Proteins in the conditioned medium of untreated mouse 8661 pancreatic cancer cells [1-262 of 2627]

Culture supernatant from the mouse pancreatic ductal adenocarcinoma cell line 8661 was concentrated and analysed by label-free proteomics. These are untreated cells, the baseline for the drug treatment series. Conditioned medium holds secreted proteins plus some intracellular proteins released from cells.

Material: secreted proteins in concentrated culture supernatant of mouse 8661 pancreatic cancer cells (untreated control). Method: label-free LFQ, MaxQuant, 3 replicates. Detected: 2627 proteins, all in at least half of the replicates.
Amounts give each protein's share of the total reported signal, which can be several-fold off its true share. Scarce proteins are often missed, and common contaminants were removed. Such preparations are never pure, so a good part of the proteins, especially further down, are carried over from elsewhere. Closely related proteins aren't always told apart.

| Rank | Gene name | Amount (%) | Usual location |
| --- | --- | --- | --- |
| 1 | Clu | 25 | secreted and nucleus |
| 2 | Spp1 | 6 | secreted |
| 3 | Igfbp7 | 2.7 |  |
| 4 | Lgals3bp | 1.8 | secreted and extracellular space |
| 5 | Igfbp4 | 1.6 | secreted |
| 6 | Baiap2 | 1.5 | cytoplasm and membrane |
| 7 | Psap | 1.4 | secreted and lysosome |
| 8 | Wfdc2 | 1.4 | secreted |
| 9 | Pcsk9 | 1.2 | cytoplasm and secreted |
| 10 | Ctsb | 1.1 | lysosome and melanosome |
| 11 | App | 1 | cell membrane and membrane |
| 12 | Calu | 0.91 | endoplasmic reticulum and Golgi |
| 13 | Msln | 0.74 | cell membrane and Golgi |
| 14 | Cdh1 | 0.7 | cell junction and adherens junction |
| 15 | Lama5 | 0.7 | secreted and extracellular space |
| 16 | Cfb | 0.69 | secreted and cell surface |
| 17 | Asah1 | 0.64 | lysosome and secreted |
| 18 | Ctsl | 0.63 | lysosome and apical cell membrane |
| 19 | Grn | 0.61 | secreted and lysosome |
| 20 | Eno1 | 0.58 | cytoplasm and cell membrane |
| 21 | S100a6 | 0.57 | nucleus and cytoplasm |
| 22 | Golm1 | 0.56 | Golgi |
| 23 | Agrn | 0.53 | synapse and cell membrane |
| 24 | Qsox1 | 0.53 | Golgi and secreted |
| 25 | Pkm | 0.53 | cytoplasm and nucleus |
| 26 | C3 | 0.52 | secreted and cell surface |
| 27 | B2m | 0.51 | secreted |
| 28 | Npc2 | 0.5 | secreted and endoplasmic reticulum |
| 29 | Flna | 0.45 | cytoplasm and cell cortex |
| 30 | Flnb | 0.44 | cytoplasm and cell cortex |
| 31 | Pxdn | 0.42 | secreted and extracellular space |
| 32 | Hspa8 | 0.41 | cytoplasm and melanosome |
| 33 | Tff1 | 0.4 | secreted |
| 34 | Igfbp3 | 0.4 | secreted |
| 35 | Ppia | 0.39 | cytoplasm and secreted |
| 36 | Ctsd | 0.36 | lysosome and melanosome |
| 37 | Lamc1 | 0.35 | secreted and extracellular space |
| 38 | Vcam1 | 0.33 | cell membrane and secreted |
| 39 | Cst3 | 0.3 | secreted |
| 40 | Cd14 | 0.3 | cell membrane and secreted |
| 41 | Ltbp1 | 0.3 | secreted and extracellular space |
| 42 | Prdx1 | 0.29 | cytoplasm |
| 43 | Tkt | 0.29 |  |
| 44 | Ggh | 0.29 | secreted and extracellular space |
| 45 | Ywhae | 0.28 | nucleus and cytoplasm |
| 46 | Krt18 | 0.28 | nucleus and cytoplasm |
| 47 | Hspg2 | 0.28 | secreted and extracellular space |
| 48 | Tinagl1 | 0.27 | secreted |
| 49 | Itm2b | 0.27 | Golgi and cell membrane |
| 50 | Ldha | 0.27 | cytoplasm |
| 51 | Tpi1 | 0.27 | cytoplasm |
| 52 | Cpe | 0.27 | cytoplasmic vesicle and secretory vesicle |
| 53 | Igfbp5 | 0.26 | secreted and cytoplasm |
| 54 | Pcolce | 0.24 | secreted |
| 55 | Hspa5 | 0.24 | endoplasmic reticulum and melanosome |
| 56 | Hsp90ab1 | 0.24 | cytoplasm and melanosome |
| 57 | Rpl11 | 0.24 | nucleus and nucleolus |
| 58 | Lgals1 | 0.23 | secreted and extracellular space |
| 59 | Vim | 0.23 | cytoplasm and cytoskeleton |
| 60 | Ctsc | 0.23 | lysosome |
| 61 | P4hb | 0.22 | endoplasmic reticulum and melanosome |
| 62 | Rps27a/Uba52/Ubb/… | 0.22 | cytoplasm and nucleus |
| 63 | Calr | 0.22 | endoplasmic reticulum and cytoplasm |
| 64 | Eef1a1 | 0.21 | cytoplasm and nucleus |
| 65 | Ncl | 0.21 | nucleus and nucleolus |
| 66 | Man2b1 | 0.21 | lysosome |
| 67 | Ptk7 | 0.21 | membrane and cell junction |
| 68 | Ywhaz | 0.2 | cytoplasm and melanosome |
| 69 | Habp2 | 0.2 | secreted |
| 70 | Clca1 | 0.2 | secreted and extracellular space |
| 71 | Ptprk | 0.19 | membrane |
| 72 | Jag1 | 0.19 | membrane and cell membrane |
| 73 | Ctsz | 0.19 | lysosome |
| 74 | Axl | 0.19 | cell membrane |
| 75 | Ctsa | 0.19 | lysosome |
| 76 | Lamb2 | 0.19 | secreted and extracellular space |
| 77 | Pdia3 | 0.19 | endoplasmic reticulum and melanosome |
| 78 | Tcn2 | 0.19 | secreted |
| 79 | Krt8 | 0.18 | cytoplasm and nucleus |
| 80 | Hspa13 | 0.18 | microsome and endoplasmic reticulum |
| 81 | Clstn1 | 0.18 | postsynaptic cell membrane and endoplasmic reticulum |
| 82 | Msn | 0.18 | cell membrane and cytoplasm |
| 83 | Pros1 | 0.18 | secreted |
| 84 | Dmbt1 | 0.18 | secreted and cytoplasmic vesicle |
| 85 | Bmp1 | 0.18 | Golgi and secreted |
| 86 | Sdf4 | 0.18 | Golgi |
| 87 | Eef2 | 0.17 | cytoplasm and nucleus |
| 88 | Vcp | 0.17 | cytoplasm and cytosol |
| 89 | Pgk1 | 0.17 | cytoplasm and cytosol |
| 90 | Prdx6 | 0.17 | cytoplasm and lysosome |
| 91 | Manba | 0.17 | lysosome |
| 92 | H2-Q4 | 0.16 |  |
| 93 | Hsp90b1 | 0.16 | endoplasmic reticulum and sarcoplasmic reticulum lumen |
| 94 | Plec | 0.16 | cytoplasm and cytoskeleton |
| 95 | Sod1 | 0.16 | cytoplasm and nucleus |
| 96 | Cd44 | 0.16 | cell membrane and cell projection |
| 97 | Lbp | 0.16 | secreted and cytoplasmic granule membrane |
| 98 | Col18a1 | 0.15 | secreted and extracellular space |
| 99 | Ganab | 0.15 | endoplasmic reticulum and Golgi |
| 100 | Hnrnpa2b1 | 0.15 | nucleus and nucleoplasm |
| 101 | Cxcl16 | 0.15 | membrane |
| 102 | Ifi30 | 0.15 | secreted and lysosome |
| 103 | Dag1 | 0.14 | secreted and extracellular space |
| 104 | Timp2 | 0.14 | secreted |
| 105 | Tubb4b/Tubb4a | 0.14 | cytoplasm and cytoskeleton |
| 106 | Lamb1 | 0.14 | secreted and extracellular space |
| 107 | Cx3cl1 | 0.14 | cell membrane and secreted |
| 108 | Gsta4 | 0.14 | cytoplasm |
| 109 | Fat1 | 0.13 |  |
| 110 | Abhd14b | 0.13 | cytoplasm and nucleus |
| 111 | Tpp1 | 0.13 | lysosome and melanosome |
| 112 | Atp6ap1 | 0.13 | endoplasmic reticulum and cytoplasmic vesicle |
| 113 | Cdh10 | 0.13 | cell membrane |
| 114 | Pfn1 | 0.13 | cytoplasm and cytoskeleton |
| 115 | Krt19 | 0.13 |  |
| 116 | Gcnt3 | 0.13 | Golgi |
| 117 | Npm1 | 0.12 | nucleus and nucleolus |
| 118 | Ppib | 0.12 | endoplasmic reticulum and melanosome |
| 119 | Gsto1 | 0.12 | cytoplasm and cytosol |
| 120 | S100a11 | 0.12 | cytoplasm and nucleus |
| 121 | Sdc4 | 0.11 | membrane and secreted |
| 122 | Ptma | 0.11 | nucleus |
| 123 | Gpi | 0.11 | cytoplasm and secreted |
| 124 | Efemp1 | 0.11 | secreted and extracellular space |
| 125 | Sema4b | 0.11 | membrane |
| 126 | Pla2g7 | 0.11 | secreted and extracellular space |
| 127 | H2-K1 | 0.11 | membrane |
| 128 | Cdh13 | 0.11 | cell membrane and cytoplasm |
| 129 | Crisp1 | 0.11 | cytoplasmic vesicle and secretory vesicle |
| 130 | Galnt4 | 0.11 | Golgi |
| 131 | Calm3/Calm2/Calm1 | 0.1 | cytoplasm and cytoskeleton |
| 132 | Mif | 0.1 | secreted and cytoplasm |
| 133 | Myh9 | 0.1 | cytoplasm and cytoskeleton |
| 134 | Rnase4 | 0.1 | secreted |
| 135 | Lmna | 0.1 | nucleus and nucleoplasm |
| 136 | Pgd | 0.1 | cytoplasm |
| 137 | Fasn | 0.1 | cytoplasm and melanosome |
| 138 | Cdh6 | 0.1 | cell membrane |
| 139 | Nme2 | 0.1 | cytoplasm and cell projection |
| 140 | Sdc1 | 0.1 | membrane and secreted |
| 141 | Actn1 | 0.099 | cytoplasm and cytoskeleton |
| 142 | Krt7 | 0.098 |  |
| 143 | Vcl | 0.098 | cell membrane and cell junction |
| 144 | Gapdh | 0.097 | cytoplasm and cytosol |
| 145 | Mfge8 | 0.097 | membrane and secreted |
| 146 | Cant1 | 0.097 | endoplasmic reticulum and Golgi |
| 147 | Cdh17 | 0.094 | cell membrane |
| 148 | Scpep1 | 0.093 | secreted |
| 149 | Cltc | 0.092 | cytoplasmic vesicle membrane and membrane |
| 150 | Me1 | 0.091 | cytoplasm |
| 151 | Hexb | 0.091 | lysosome and cytoplasmic vesicle |
| 152 | Aplp2 | 0.09 | cell membrane and nucleus |
| 153 | Ctse | 0.089 | endosome |
| 154 | Unc5b | 0.089 | cell membrane and membrane raft |
| 155 | Tagln2 | 0.087 |  |
| 156 | Ltbp3 | 0.085 | secreted and extracellular space |
| 157 | Cfl1 | 0.085 | nucleus and cytoplasm |
| 158 | Gdi2 | 0.084 | cytoplasm and membrane |
| 159 | Try10 | 0.083 |  |
| 160 | Iqgap1 | 0.083 | cell membrane and nucleus |
| 161 | Sptbn1 | 0.083 | cytoplasm and cytoskeleton |
| 162 | Minpp1 | 0.083 | endoplasmic reticulum and secreted |
| 163 | Pgam1 | 0.083 |  |
| 164 | Idh1 | 0.082 | cytoplasm and cytosol |
| 165 | Stc2 | 0.081 | secreted |
| 166 | Ahnak | 0.081 |  |
| 167 | Lgmn | 0.081 | lysosome |
| 168 | Pebp1 | 0.081 | cytoplasm |
| 169 | Mgat5 | 0.081 | Golgi and perikaryon |
| 170 | Vasn | 0.081 | membrane |
| 171 | Lamc2 | 0.079 | secreted and extracellular space |
| 172 | Lgals2 | 0.079 |  |
| 173 | Efemp2 | 0.078 | secreted and extracellular space |
| 174 | Adam10 | 0.077 | cell membrane and Golgi |
| 175 | Slc39a10 | 0.077 | cell membrane and apical cell membrane |
| 176 | Ezr | 0.076 | apical cell membrane and cell projection |
| 177 | Gpc1 | 0.076 | cell membrane and endosome |
| 178 | Rnaset2b/Rnaset2a | 0.076 | secreted and lysosome |
| 179 | Galnt7 | 0.075 | Golgi |
| 180 | Txn | 0.074 | nucleus and cytoplasm |
| 181 | Gusb | 0.074 | lysosome and endoplasmic reticulum |
| 182 | Mdh2 | 0.074 | mitochondrion |
| 183 | Hspa4 | 0.073 | cytoplasm |
| 184 | Tpm4 | 0.073 | cytoplasm and cytoskeleton |
| 185 | Set | 0.07 | cytoplasm and cytosol |
| 186 | Hnrnpa1 | 0.07 | nucleus and cytoplasm |
| 187 | C1s1 | 0.07 | secreted and cell surface |
| 188 | Ppic | 0.07 | cytoplasm |
| 189 | Sema3e | 0.068 | secreted |
| 190 | Galns | 0.068 | lysosome |
| 191 | Cdh2 | 0.066 | cell membrane and sarcolemma |
| 192 | Hsp90aa1 | 0.066 | nucleus and cytoplasm |
| 193 | Cd99 | 0.066 | membrane |
| 194 | Rpl10a | 0.064 | cytoplasm |
| 195 | Ldlr | 0.063 | cell membrane and membrane |
| 196 | Arhgdia | 0.062 | cytoplasm |
| 197 | Prkcsh | 0.062 | endoplasmic reticulum |
| 198 | Creg1 | 0.062 | secreted |
| 199 | Nrp2 | 0.061 | membrane |
| 200 | Supt5h | 0.061 | nucleus |
| 201 | Prdx4 | 0.061 | cytoplasm and endoplasmic reticulum |
| 202 | Npnt | 0.06 | secreted and extracellular space |
| 203 | Pls3 | 0.06 | cytoplasm |
| 204 | Uba1 | 0.06 | cytoplasm and mitochondrion |
| 205 | Neu1 | 0.059 | lysosome and cell membrane |
| 206 | Sparc | 0.059 | secreted and extracellular space |
| 207 | Rps3 | 0.059 | cytoplasm and nucleus |
| 208 | Ctla2a | 0.059 | secreted |
| 209 | Ctbs | 0.058 | lysosome |
| 210 | Ywhaq | 0.058 | cytoplasm |
| 211 | Gns | 0.058 | lysosome |
| 212 | Ptprf | 0.058 | membrane |
| 213 | Gstm1 | 0.058 | cytoplasm |
| 214 | Lfng | 0.057 | Golgi |
| 215 | Met | 0.057 | membrane |
| 216 | Cfi | 0.057 | secreted and extracellular space |
| 217 | Gsr | 0.056 | mitochondrion and cytoplasm |
| 218 | Rgs10 | 0.056 | cytoplasm and cytosol |
| 219 | Lman1 | 0.055 | endoplasmic reticulum and Golgi |
| 220 | Galc | 0.055 | lysosome |
| 221 | Lasp1 | 0.054 | cytoplasm and cell cortex |
| 222 | Anxa2 | 0.054 | secreted and extracellular space |
| 223 | Prdx2 | 0.054 | cytoplasm |
| 224 | Ywhag | 0.054 | cytoplasm and cytosol |
| 225 | Naglu | 0.054 |  |
| 226 | Hexa | 0.054 | lysosome |
| 227 | H1-2 | 0.052 | nucleus and chromosome |
| 228 | Hdgf | 0.052 | nucleus and cytoplasm |
| 229 | Plbd2 | 0.052 | lysosome |
| 230 | Kpnb1 | 0.052 | cytoplasm and nucleus |
| 231 | Efna1 | 0.052 | cell membrane and secreted |
| 232 | Tnfrsf12a | 0.051 | membrane |
| 233 | Mdh1 | 0.05 | cytoplasm and cytosol |
| 234 | Hspd1 | 0.05 | mitochondrion |
| 235 | St6gal1 | 0.05 | Golgi and secreted |
| 236 | Fdps | 0.049 | cytoplasm |
| 237 | Tubb5 | 0.049 | cytoplasm and cytoskeleton |
| 238 | Cap1 | 0.048 | cell membrane |
| 239 | Ppt1 | 0.048 | lysosome and secreted |
| 240 | Aga | 0.048 | lysosome |
| 241 | Man1a1 | 0.048 | Golgi |
| 242 | Anxa5 | 0.048 |  |
| 243 | Plaur | 0.048 | cell membrane and secreted |
| 244 | Dbi | 0.048 | endoplasmic reticulum and Golgi |
| 245 | Igsf8 | 0.048 | cell membrane |
| 246 | Ext2 | 0.047 | Golgi and endoplasmic reticulum |
| 247 | Ccn2 | 0.047 | secreted and extracellular space |
| 248 | Tff3 | 0.047 | secreted and extracellular space |
| 249 | Oaf | 0.047 |  |
| 250 | Pdia4 | 0.047 | endoplasmic reticulum and melanosome |
| 251 | Timp1 | 0.047 | secreted |
| 252 | H4c1 | 0.046 | nucleus and chromosome |
| 253 | Masp1 | 0.046 | secreted |
| 254 | Ctsh | 0.046 | lysosome |
| 255 | H2-D1 | 0.045 | membrane |
| 256 | Ahcy | 0.045 | cytoplasm and melanosome |
| 257 | Eif4a1 | 0.045 | cytoplasm and perinuclear region |
| 258 | Wdr1 | 0.045 | cytoplasm and cytoskeleton |
| 259 | Nid1 | 0.045 | secreted and extracellular space |
| 260 | Papln | 0.045 | secreted |
| 261 | Rack1 | 0.044 | cell membrane and cytoplasm |
| 262 | Akr1a1 | 0.044 | cytoplasm and cytosol |

Clusterin is by far the most abundant protein, followed by osteopontin and IGFBP7. Epithelial and ductal markers such as E-cadherin, mesothelin, WFDC2 (HE4), trefoil factor 1 and keratin 18 are prominent, giving this secretome an epithelial character.